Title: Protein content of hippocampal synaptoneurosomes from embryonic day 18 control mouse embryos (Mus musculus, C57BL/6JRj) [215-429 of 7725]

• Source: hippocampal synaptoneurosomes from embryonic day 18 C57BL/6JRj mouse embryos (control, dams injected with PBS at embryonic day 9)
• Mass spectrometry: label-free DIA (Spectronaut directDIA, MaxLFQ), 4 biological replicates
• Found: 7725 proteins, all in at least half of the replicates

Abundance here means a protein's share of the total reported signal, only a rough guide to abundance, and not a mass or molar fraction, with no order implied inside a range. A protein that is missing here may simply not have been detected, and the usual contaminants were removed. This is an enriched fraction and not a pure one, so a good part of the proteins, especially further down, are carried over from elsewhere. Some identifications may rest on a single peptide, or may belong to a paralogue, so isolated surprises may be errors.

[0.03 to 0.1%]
{"symbol": "Actr1a", "protein": "Alpha-centractin", "known location": "cytoplasm and cytoskeleton"}
{"symbol": "Afg3l2", "protein": "Mitochondrial inner membrane m-AAA protease component AFG3L2", "known location": "mitochondrion"}
{"symbol": "Alcam", "protein": "CD166 antigen", "known location": "cell membrane and cell projection"}
{"symbol": "Aldh18a1", "protein": "Delta-1-pyrroline-5-carboxylate synthase", "known location": "mitochondrion"}
{"symbol": "Aldoa", "protein": "Fructose-bisphosphate aldolase A", "known location": "cytoplasm and myofibril"}
{"symbol": "Alg2", "protein": "Alpha-1,3/1,6-mannosyltransferase ALG2", "known location": "endoplasmic reticulum"}
{"symbol": "Ap2b1", "protein": "AP-2 complex subunit beta", "known location": "cell membrane and membrane"}
{"symbol": "Ap2m1", "protein": "AP-2 complex subunit mu", "known location": "cell membrane and membrane"}
{"symbol": "Apoo", "protein": "MICOS complex subunit Mic26", "known location": "mitochondrion and endoplasmic reticulum"}
{"symbol": "Armc10", "protein": "Armadillo repeat-containing protein 10", "known location": "endoplasmic reticulum and mitochondrion"}
{"symbol": "Atad1", "protein": "Outer mitochondrial transmembrane helix translocase", "known location": "mitochondrion and peroxisome"}
{"symbol": "Atp1b2", "protein": "Sodium/potassium-transporting ATPase subunit beta-2", "known location": "cell membrane"}
{"symbol": "Atp2b1", "protein": "Plasma membrane calcium-transporting ATPase 1", "known location": "cell membrane and basolateral cell membrane"}
{"symbol": "Atp5mk", "protein": "ATP synthase F(0) complex subunit k, mitochondrial", "known location": "mitochondrion"}
{"symbol": "Atp6v0d1", "protein": "V-type proton ATPase subunit d 1", "known location": "membrane and lysosome"}
{"symbol": "C1qa", "protein": "Complement C1q subcomponent subunit A", "known location": "secreted and cell surface"}
{"symbol": "Cadm4", "protein": "Cell adhesion molecule 4", "known location": "membrane"}
{"symbol": "Camk2b", "protein": "Calcium/calmodulin-dependent protein kinase type II subunit beta", "known location": "cytoplasm and cytoskeleton"}
{"symbol": "Cand1", "protein": "Cullin-associated NEDD8-dissociated protein 1", "known location": "cytoplasm and nucleus"}
{"symbol": "Caprin1", "protein": "Caprin-1", "known location": "cytoplasm and cytoplasmic ribonucleoprotein granule"}
{"symbol": "Capzb", "protein": "F-actin-capping protein subunit beta", "known location": "cytoplasm and cytoskeleton"}
{"symbol": "Cct2", "protein": "T-complex protein 1 subunit beta", "known location": "cytoplasm"}
{"symbol": "Cct3", "protein": "T-complex protein 1 subunit gamma", "known location": "cytoplasm"}
{"symbol": "Cct4", "protein": "T-complex protein 1 subunit delta", "known location": "cytoplasm and melanosome"}
{"symbol": "Cct5", "protein": "T-complex protein 1 subunit epsilon", "known location": "cytoplasm and cytoskeleton"}
{"symbol": "Cct7", "protein": "T-complex protein 1 subunit eta", "known location": "cytoplasm"}
{"symbol": "Cd200", "protein": "OX-2 membrane glycoprotein", "known location": "cell membrane"}
{"symbol": "Cdh2", "protein": "Cadherin-2", "known location": "cell membrane and sarcolemma"}
{"symbol": "Chchd3", "protein": "MICOS complex subunit Mic19", "known location": "mitochondrion and cytoplasm"}
{"symbol": "Cisd1", "protein": "CDGSH iron-sulfur domain-containing protein 1", "known location": "mitochondrion"}
{"symbol": "Ckb", "protein": "Creatine kinase B-type", "known location": "cytoplasm and cytosol"}
{"symbol": "Cntn2", "protein": "Contactin-2", "known location": "cell membrane"}
{"symbol": "Cox5a", "protein": "Cytochrome c oxidase subunit 5A, mitochondrial", "known location": "mitochondrion"}
{"symbol": "Ctnna1", "protein": "Catenin alpha-1", "known location": "cytoplasm and cytoskeleton"}
{"symbol": "Ctnna2", "protein": "Catenin alpha-2", "known location": "cell membrane and cytoplasm"}
{"symbol": "Ctnnb1", "protein": "Catenin beta-1", "known location": "cytoplasm and nucleus"}
{"symbol": "Cyb5a", "protein": "Cytochrome b5", "known location": "endoplasmic reticulum and microsome membrane"}
{"symbol": "Cyp51a1", "protein": "Lanosterol 14-alpha demethylase", "known location": "endoplasmic reticulum and microsome membrane"}
{"symbol": "Dad1", "protein": "Dolichyl-diphosphooligosaccharide--protein glycosyltransferase subunit DAD1", "known location": "endoplasmic reticulum"}
{"symbol": "Dcc", "protein": "Netrin receptor DCC", "known location": "membrane"}
{"symbol": "Dclk1", "protein": "Serine/threonine-protein kinase DCLK1", "known location": ""}
{"symbol": "Ddost", "protein": "Dolichyl-diphosphooligosaccharide--protein glycosyltransferase 48 kDa subunit", "known location": "endoplasmic reticulum"}
{"symbol": "Dhrs1", "protein": "Dehydrogenase/reductase SDR family member 1", "known location": "endoplasmic reticulum"}
{"symbol": "Dlat", "protein": "Dihydrolipoyllysine-residue acetyltransferase component of pyruvate dehydrogenase complex, mitochondrial", "known location": "mitochondrion"}
{"symbol": "Dld", "protein": "Dihydrolipoyl dehydrogenase, mitochondrial", "known location": "mitochondrion and nucleus"}
{"symbol": "Dlst", "protein": "Dihydrolipoyllysine-residue succinyltransferase component of 2-oxoglutarate dehydrogenase complex, mitochondrial", "known location": "mitochondrion and nucleus"}
{"symbol": "Dstn", "protein": "Destrin", "known location": ""}
{"symbol": "Dync1h1", "protein": "Cytoplasmic dynein 1 heavy chain 1", "known location": "cytoplasm and cytoskeleton"}
{"symbol": "Dync1i2", "protein": "Cytoplasmic dynein 1 intermediate chain 2", "known location": "cytoplasm and cytoskeleton"}
{"symbol": "Echs1", "protein": "Enoyl-CoA hydratase, mitochondrial", "known location": "mitochondrion"}
{"symbol": "Eif4a1", "protein": "Eukaryotic initiation factor 4A-I", "known location": "cytoplasm and perinuclear region"}
{"symbol": "Elavl2", "protein": "ELAV-like protein 2", "known location": ""}
{"symbol": "Eno1", "protein": "Alpha-enolase", "known location": "cytoplasm and cell membrane"}
{"symbol": "Epb41l3", "protein": "Band 4.1-like protein 3", "known location": "cytoplasm and cytoskeleton"}
{"symbol": "Ephb1", "protein": "Ephrin type-B receptor 1", "known location": "cell membrane and early endosome membrane"}
{"symbol": "Ergic1", "protein": "Endoplasmic reticulum-Golgi intermediate compartment protein 1", "known location": "endoplasmic reticulum and Golgi"}
{"symbol": "Etfa", "protein": "Electron transfer flavoprotein subunit alpha, mitochondrial", "known location": "mitochondrion"}
{"symbol": "Etfb", "protein": "Electron transfer flavoprotein subunit beta", "known location": "mitochondrion"}
{"symbol": "Ewsr1", "protein": "RNA-binding protein EWS", "known location": "nucleus and cytoplasm"}
{"symbol": "Fabp5", "protein": "Fatty acid-binding protein 5", "known location": "cytoplasm and nucleus"}
{"symbol": "Fam162a", "protein": "Protein FAM162A", "known location": "mitochondrion"}
{"symbol": "Farp1", "protein": "FERM, ARHGEF and pleckstrin domain-containing protein 1", "known location": "cell membrane and synapse"}
{"symbol": "Fis1", "protein": "Mitochondrial fission 1 protein", "known location": "mitochondrion and peroxisome"}
{"symbol": "Get3", "protein": "ATPase GET3", "known location": "cytoplasm and endoplasmic reticulum"}
{"symbol": "Glg1", "protein": "Golgi apparatus protein 1", "known location": "cell membrane and Golgi"}
{"symbol": "Gls", "protein": "Glutaminase kidney isoform, mitochondrial", "known location": "mitochondrion and cytoplasm"}
{"symbol": "Gnai1", "protein": "Guanine nucleotide-binding protein G(i) subunit alpha-1", "known location": "nucleus and cytoplasm"}
{"symbol": "Gnai3", "protein": "Guanine nucleotide-binding protein G(i) subunit alpha-3", "known location": "cytoplasm and cell membrane"}
{"symbol": "Gpc2", "protein": "Glypican-2", "known location": "cell membrane and secreted"}
{"symbol": "Gpm6b", "protein": "Neuronal membrane glycoprotein M6-b", "known location": "membrane and cell membrane"}
{"symbol": "Gprin1", "protein": "G protein-regulated inducer of neurite outgrowth 1", "known location": "cell membrane and cell projection"}
{"symbol": "H1-5", "protein": "Histone H1.5", "known location": "nucleus and chromosome"}
{"symbol": "H2ac4/H2ac6/H2ac7/…", "protein": "Histone H2A type 1-B", "known location": "nucleus and chromosome"}
{"symbol": "Hacd3", "protein": "Very-long-chain (3R)-3-hydroxyacyl-CoA dehydratase 3", "known location": "endoplasmic reticulum"}
{"symbol": "Hadha", "protein": "Trifunctional enzyme subunit alpha, mitochondrial", "known location": "mitochondrion"}
{"symbol": "Hbb-b2", "protein": "Hemoglobin subunit beta-2", "known location": ""}
{"symbol": "Hk1", "protein": "Hexokinase-1", "known location": "mitochondrion and cytoplasm"}
{"symbol": "Hsd17b10", "protein": "3-hydroxyacyl-CoA dehydrogenase type-2", "known location": "mitochondrion"}
{"symbol": "Hsd17b12", "protein": "Very-long-chain 3-oxoacyl-CoA reductase", "known location": "endoplasmic reticulum"}
{"symbol": "Hsd17b4", "protein": "Peroxisomal multifunctional enzyme type 2", "known location": "peroxisome"}
{"symbol": "Hsp90aa1", "protein": "Heat shock protein HSP 90-alpha", "known location": "nucleus and cytoplasm"}
{"symbol": "Hyou1", "protein": "Hypoxia up-regulated protein 1", "known location": "endoplasmic reticulum"}
{"symbol": "Igsf8", "protein": "Immunoglobulin superfamily member 8", "known location": "cell membrane"}
{"symbol": "Islr2", "protein": "Immunoglobulin superfamily containing leucine-rich repeat protein 2", "known location": "cell membrane"}
{"symbol": "Kif5b", "protein": "Kinesin-1 heavy chain", "known location": "cytoplasm and cytoskeleton"}
{"symbol": "Maoa", "protein": "Amine oxidase [flavin-containing] A", "known location": "mitochondrion"}
{"symbol": "Map1lc3b", "protein": "Microtubule-associated protein 1 light chain 3 beta", "known location": "cytoplasmic vesicle and autophagosome membrane"}
{"symbol": "Mrpl12", "protein": "Large ribosomal subunit protein bL12m", "known location": "mitochondrion"}
{"symbol": "mt-Nd3", "protein": "NADH-ubiquinone oxidoreductase chain 3", "known location": "mitochondrion"}
{"symbol": "Mtarc2", "protein": "Mitochondrial amidoxime reducing component 2", "known location": "mitochondrion and peroxisome"}
{"symbol": "Mtch1", "protein": "Mitochondrial carrier homolog 1", "known location": "mitochondrion"}
{"symbol": "Mtx1", "protein": "Metaxin-1", "known location": "mitochondrion"}
{"symbol": "Myh10", "protein": "Myosin-10", "known location": "cell projection and lamellipodium"}
{"symbol": "Myl12b", "protein": "Myosin regulatory light chain 12B", "known location": ""}
{"symbol": "Myl6", "protein": "Myosin light polypeptide 6", "known location": ""}
{"symbol": "Myo1b", "protein": "Unconventional myosin-Ib", "known location": ""}
{"symbol": "Napa", "protein": "Alpha-soluble NSF attachment protein", "known location": "cell membrane"}
{"symbol": "Ncl", "protein": "Nucleolin", "known location": "nucleus and nucleolus"}
{"symbol": "Ndufa12", "protein": "NADH dehydrogenase [ubiquinone] 1 alpha subcomplex subunit 12", "known location": "mitochondrion"}
{"symbol": "Ndufa5", "protein": "NADH dehydrogenase [ubiquinone] 1 alpha subcomplex subunit 5", "known location": "mitochondrion"}
{"symbol": "Ndufa6", "protein": "NADH dehydrogenase [ubiquinone] 1 alpha subcomplex subunit 6", "known location": "mitochondrion"}
{"symbol": "Ndufa8", "protein": "NADH dehydrogenase [ubiquinone] 1 alpha subcomplex subunit 8", "known location": "mitochondrion"}
{"symbol": "Ndufb10", "protein": "NADH dehydrogenase [ubiquinone] 1 beta subcomplex subunit 10", "known location": "mitochondrion"}
{"symbol": "Ndufb4", "protein": "NADH dehydrogenase [ubiquinone] 1 beta subcomplex subunit 4", "known location": "mitochondrion"}
{"symbol": "Ndufb5", "protein": "NADH dehydrogenase [ubiquinone] 1 beta subcomplex subunit 5, mitochondrial", "known location": "mitochondrion"}
{"symbol": "Ndufb6", "protein": "NADH dehydrogenase [ubiquinone] 1 beta subcomplex subunit 6", "known location": "mitochondrion"}
{"symbol": "Ndufb7", "protein": "NADH dehydrogenase [ubiquinone] 1 beta subcomplex subunit 7", "known location": "mitochondrion"}
{"symbol": "Ndufb8", "protein": "NADH dehydrogenase [ubiquinone] 1 beta subcomplex subunit 8, mitochondrial", "known location": "mitochondrion"}
{"symbol": "Ndufb9", "protein": "NADH dehydrogenase [ubiquinone] 1 beta subcomplex subunit 9", "known location": "mitochondrion"}
{"symbol": "Ndufs3", "protein": "NADH dehydrogenase [ubiquinone] iron-sulfur protein 3, mitochondrial", "known location": "mitochondrion"}
{"symbol": "Ndufs4", "protein": "NADH dehydrogenase [ubiquinone] iron-sulfur protein 4, mitochondrial", "known location": "mitochondrion"}
{"symbol": "Ndufs6", "protein": "NADH dehydrogenase [ubiquinone] iron-sulfur protein 6, mitochondrial", "known location": "mitochondrion"}
{"symbol": "Ndufs7", "protein": "NADH dehydrogenase [ubiquinone] iron-sulfur protein 7, mitochondrial", "known location": "mitochondrion"}
{"symbol": "Ndufv1", "protein": "NADH dehydrogenase [ubiquinone] flavoprotein 1, mitochondrial", "known location": "mitochondrion"}
{"symbol": "Ndufv3", "protein": "NADH dehydrogenase [ubiquinone] flavoprotein 3, mitochondrial", "known location": "mitochondrion"}
{"symbol": "Neo1", "protein": "Neogenin", "known location": "cell membrane"}
{"symbol": "Nipsnap1", "protein": "Protein NipSnap homolog 1", "known location": "mitochondrion"}
{"symbol": "Nipsnap2", "protein": "Protein NipSnap homolog 2", "known location": "mitochondrion and cytoplasm"}
{"symbol": "Nme2", "protein": "Nucleoside diphosphate kinase B", "known location": "cytoplasm and cell projection"}
{"symbol": "Npm1", "protein": "Nucleophosmin", "known location": "nucleus and nucleolus"}
{"symbol": "Nrp2", "protein": "Neuropilin-2", "known location": "membrane"}
{"symbol": "Nsf", "protein": "Vesicle-fusing ATPase", "known location": "cytoplasm"}
{"symbol": "Ntm", "protein": "Neurotrimin", "known location": "cell membrane"}
{"symbol": "Oat", "protein": "Ornithine aminotransferase, mitochondrial", "known location": "mitochondrion"}
{"symbol": "Ociad1", "protein": "OCIA domain-containing protein 1", "known location": "endosome"}
{"symbol": "Ogdh", "protein": "2-oxoglutarate dehydrogenase complex component E1", "known location": "mitochondrion and nucleus"}
{"symbol": "Opa1", "protein": "Dynamin-like GTPase OPA1, mitochondrial", "known location": "mitochondrion"}
{"symbol": "Oxct1", "protein": "Succinyl-CoA:3-ketoacid coenzyme A transferase 1, mitochondrial", "known location": "mitochondrion"}
{"symbol": "Pa2g4", "protein": "Proliferation-associated protein 2G4", "known location": "cytoplasm and nucleus"}
{"symbol": "Pabpc1", "protein": "Polyadenylate-binding protein 1", "known location": "cytoplasm and stress granule"}
{"symbol": "Pc", "protein": "Pyruvate carboxylase, mitochondrial", "known location": "mitochondrion"}
{"symbol": "Pcbp2", "protein": "Poly(rC)-binding protein 2", "known location": "nucleus and cytoplasm"}
{"symbol": "Pdhb", "protein": "Pyruvate dehydrogenase E1 component subunit beta, mitochondrial", "known location": "mitochondrion"}
{"symbol": "Pgam5", "protein": "Serine/threonine-protein phosphatase PGAM5, mitochondrial", "known location": "mitochondrion"}
{"symbol": "Pgap1", "protein": "GPI inositol-deacylase", "known location": "endoplasmic reticulum"}
{"symbol": "Pgrmc2", "protein": "Membrane-associated progesterone receptor component 2", "known location": "membrane and nucleus"}
{"symbol": "Phgdh", "protein": "D-3-phosphoglycerate dehydrogenase", "known location": ""}
{"symbol": "Plgrkt", "protein": "Plasminogen receptor (KT)", "known location": "cell membrane"}
{"symbol": "Plppr3", "protein": "Phospholipid phosphatase-related protein type 3", "known location": "membrane"}
{"symbol": "Por", "protein": "NADPH--cytochrome P450 reductase", "known location": "endoplasmic reticulum"}
{"symbol": "Ppp1cb", "protein": "Serine/threonine-protein phosphatase PP1-beta catalytic subunit", "known location": "cytoplasm and nucleus"}
{"symbol": "Ppp2r1a", "protein": "Serine/threonine-protein phosphatase 2A 65 kDa regulatory subunit A alpha isoform", "known location": "cytoplasm and nucleus"}
{"symbol": "Prdx3", "protein": "Thioredoxin-dependent peroxide reductase, mitochondrial", "known location": "mitochondrion and cytoplasm"}
{"symbol": "Prdx5", "protein": "Peroxiredoxin-5, mitochondrial", "known location": "mitochondrion and cytoplasm"}
{"symbol": "Prkcsh", "protein": "Glucosidase 2 subunit beta", "known location": "endoplasmic reticulum"}
{"symbol": "Prnp", "protein": "Major prion protein", "known location": "cell membrane and Golgi"}
{"symbol": "Pycr2", "protein": "Pyrroline-5-carboxylate reductase 2", "known location": "cytoplasm and mitochondrion"}
{"symbol": "Rab10", "protein": "Ras-related protein Rab-10", "known location": "cytoplasmic vesicle membrane and Golgi"}
{"symbol": "Rab18", "protein": "Ras-related protein Rab-18", "known location": "endoplasmic reticulum and Golgi"}
{"symbol": "Rab35", "protein": "Ras-related protein Rab-35", "known location": "cell membrane and membrane"}
{"symbol": "Rab3d", "protein": "Ras-related protein Rab-3D", "known location": "cell membrane"}
{"symbol": "Rab5a", "protein": "Ras-related protein Rab-5A", "known location": "cell membrane and early endosome membrane"}
{"symbol": "Rab5c", "protein": "Ras-related protein Rab-5C", "known location": "cell membrane and early endosome membrane"}
{"symbol": "Rac1", "protein": "Ras-related C3 botulinum toxin substrate 1", "known location": "cell membrane and melanosome"}
{"symbol": "Rala", "protein": "Ras-related protein Ral-A", "known location": "cell membrane and cleavage furrow"}
{"symbol": "Reep5", "protein": "Receptor expression-enhancing protein 5", "known location": "endoplasmic reticulum and sarcoplasmic reticulum membrane"}
{"symbol": "Rpl11", "protein": "Large ribosomal subunit protein uL5", "known location": "nucleus and nucleolus"}
{"symbol": "Rpl13a", "protein": "Large ribosomal subunit protein uL13", "known location": "cytoplasm"}
{"symbol": "Rpl19", "protein": "Large ribosomal subunit protein eL19", "known location": "cytoplasm"}
{"symbol": "Rpl21", "protein": "Large ribosomal subunit protein eL21", "known location": "cytoplasm and cytosol"}
{"symbol": "Rpl23a", "protein": "Large ribosomal subunit protein uL23", "known location": "cytoplasm and nucleus"}
{"symbol": "Rpl26", "protein": "Large ribosomal subunit protein uL24", "known location": "cytoplasm"}
{"symbol": "Rpl30", "protein": "Large ribosomal subunit protein eL30", "known location": "cytoplasm"}
{"symbol": "Rpl34", "protein": "Large ribosomal subunit protein eL34", "known location": "cytoplasm and cytosol"}
{"symbol": "Rpl35a", "protein": "Large ribosomal subunit protein eL33", "known location": "cytoplasm"}
{"symbol": "Rpl36a", "protein": "Large ribosomal subunit protein eL42", "known location": "cytoplasm"}
{"symbol": "Rpl5", "protein": "Large ribosomal subunit protein uL18", "known location": "cytoplasm and nucleus"}
{"symbol": "Rpl9", "protein": "Large ribosomal subunit protein uL6", "known location": "cytoplasm"}
{"symbol": "Rpn1", "protein": "Dolichyl-diphosphooligosaccharide--protein glycosyltransferase subunit 1", "known location": "endoplasmic reticulum"}
{"symbol": "Rpn2", "protein": "Dolichyl-diphosphooligosaccharide--protein glycosyltransferase subunit 2", "known location": "endoplasmic reticulum"}
{"symbol": "Rps23", "protein": "Small ribosomal subunit protein uS12", "known location": "cytoplasm and cytosol"}
{"symbol": "Rps27a", "protein": "Ubiquitin-ribosomal protein eS31 fusion protein", "known location": "cytoplasm and nucleus"}
{"symbol": "Rps28", "protein": "Small ribosomal subunit protein eS28", "known location": "cytoplasm and cytosol"}
{"symbol": "Rps8", "protein": "Small ribosomal subunit protein eS8", "known location": "cytoplasm and membrane"}
{"symbol": "Rtn4", "protein": "Reticulon-4", "known location": "endoplasmic reticulum and cell membrane"}
{"symbol": "Sccpdh", "protein": "Saccharopine dehydrogenase-like oxidoreductase", "known location": ""}
{"symbol": "Sdhb", "protein": "Succinate dehydrogenase [ubiquinone] iron-sulfur subunit, mitochondrial", "known location": "mitochondrion"}
{"symbol": "Sec61a1", "protein": "Protein transport protein Sec61 subunit alpha isoform 1", "known location": "endoplasmic reticulum"}
{"symbol": "Septin7", "protein": "Septin-7", "known location": "cytoplasm and chromosome"}
{"symbol": "Serbp1", "protein": "SERPINE1 mRNA-binding protein 1", "known location": "cytoplasm and nucleus"}
{"symbol": "Shmt2", "protein": "Serine hydroxymethyltransferase, mitochondrial", "known location": "mitochondrion and cytoplasm"}
{"symbol": "Slc25a1", "protein": "Tricarboxylate transport protein, mitochondrial", "known location": "mitochondrion"}
{"symbol": "Slc25a13", "protein": "Electrogenic aspartate/glutamate antiporter SLC25A13, mitochondrial", "known location": "mitochondrion"}
{"symbol": "Slc25a20", "protein": "Mitochondrial carnitine/acylcarnitine carrier protein", "known location": "mitochondrion"}
{"symbol": "Slc25a22", "protein": "Mitochondrial glutamate carrier 1", "known location": "mitochondrion"}
{"symbol": "Slc3a2", "protein": "Amino acid transporter heavy chain SLC3A2", "known location": "apical cell membrane and cell membrane"}
{"symbol": "Snap25", "protein": "Synaptosomal-associated protein 25", "known location": "cytoplasm and perinuclear region"}
{"symbol": "Snd1", "protein": "Staphylococcal nuclease domain-containing protein 1", "known location": "cytoplasm and nucleus"}
{"symbol": "Srsf3", "protein": "Serine/arginine-rich splicing factor 3", "known location": "nucleus and cytoplasm"}
{"symbol": "Stip1", "protein": "Stress-induced-phosphoprotein 1", "known location": "cytoplasm and nucleus"}
{"symbol": "Stmn1", "protein": "Stathmin", "known location": "cytoplasm and cytoskeleton"}
{"symbol": "Stmn2", "protein": "Stathmin-2", "known location": "cytoplasm and perinuclear region"}
{"symbol": "Stx12", "protein": "Syntaxin-12", "known location": "endosome membrane and Golgi"}
{"symbol": "Stx1a", "protein": "Syntaxin-1A", "known location": "cytoplasmic vesicle and secretory vesicle"}
{"symbol": "Stx7", "protein": "Syntaxin-7", "known location": "early endosome membrane"}
{"symbol": "Suclg1", "protein": "Succinate--CoA ligase [ADP/GDP-forming] subunit alpha, mitochondrial", "known location": "mitochondrion"}
{"symbol": "Syp", "protein": "Synaptophysin", "known location": "cytoplasmic vesicle and secretory vesicle"}
{"symbol": "Syt1", "protein": "Synaptotagmin-1", "known location": "cytoplasmic vesicle and secretory vesicle membrane"}
{"symbol": "Tcp1", "protein": "T-complex protein 1 subunit alpha", "known location": "cytoplasm and cytosol"}
{"symbol": "Timm50", "protein": "Mitochondrial import inner membrane translocase subunit TIM50", "known location": "mitochondrion"}
{"symbol": "Timm9", "protein": "Mitochondrial import inner membrane translocase subunit Tim9", "known location": "mitochondrion"}
{"symbol": "Tm9sf4", "protein": "Transmembrane 9 superfamily member 4", "known location": "membrane and Golgi"}
{"symbol": "Tmem126a", "protein": "Transmembrane protein 126A", "known location": "mitochondrion"}
{"symbol": "Tmx1", "protein": "Thioredoxin-related transmembrane protein 1", "known location": "endoplasmic reticulum and mitochondrion"}
{"symbol": "Tomm70", "protein": "Mitochondrial import receptor subunit TOM70", "known location": "mitochondrion"}
{"symbol": "Tpi1", "protein": "Triosephosphate isomerase", "known location": "cytoplasm"}
{"symbol": "Ube2n", "protein": "Ubiquitin-conjugating enzyme E2 N", "known location": "nucleus and cytoplasm"}
{"symbol": "Uchl1", "protein": "Ubiquitin carboxyl-terminal hydrolase isozyme L1", "known location": "cytoplasm and endoplasmic reticulum"}
{"symbol": "Uqcr10", "protein": "Cytochrome b-c1 complex subunit 9", "known location": "mitochondrion"}
{"symbol": "Uqcrh", "protein": "Cytochrome b-c1 complex subunit 6, mitochondrial", "known location": "mitochondrion"}
{"symbol": "Uqcrq", "protein": "Cytochrome b-c1 complex subunit 8", "known location": "mitochondrion"}
{"symbol": "Vamp3", "protein": "Vesicle-associated membrane protein 3", "known location": "early endosome membrane and recycling endosome membrane"}
{"symbol": "Vat1", "protein": "Synaptic vesicle membrane protein VAT-1 homolog", "known location": "cytoplasm and mitochondrion"}
{"symbol": "Vim", "protein": "Vimentin", "known location": "cytoplasm and cytoskeleton"}
{"symbol": "Yes1", "protein": "Tyrosine-protein kinase Yes", "known location": "cell membrane and cytoplasm"}